Caenorhabditis elegans C14C6.2, ShKT domain-containing protein [A0A0K3AXM4]

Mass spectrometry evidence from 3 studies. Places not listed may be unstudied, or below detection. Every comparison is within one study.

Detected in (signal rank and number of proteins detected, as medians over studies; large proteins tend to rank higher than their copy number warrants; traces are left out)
- whole body | rank 2100 of 4900 (2 studies, 1300 to 2800)

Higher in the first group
- UV-B (60 mJ/cm2, 6 h) vs mock treatment — whole L1 larvae of Caenorhabditis elegans (wild type N2) — 4.9-fold (n=5)
- UV-B (60 mJ/cm2, 6 h) vs mock treatment — whole L1 larvae of Caenorhabditis elegans lin-52(n771) mutants — 3.2-fold (n=5)
- day 5 vs day 1 of adulthood, wild type — whole adult C. elegans worms — 4.2-fold (n=4)
- daf-2(e1370) vs wild type, both at day 15 of adulthood — whole adult C. elegans worms — 2.7-fold (n=4)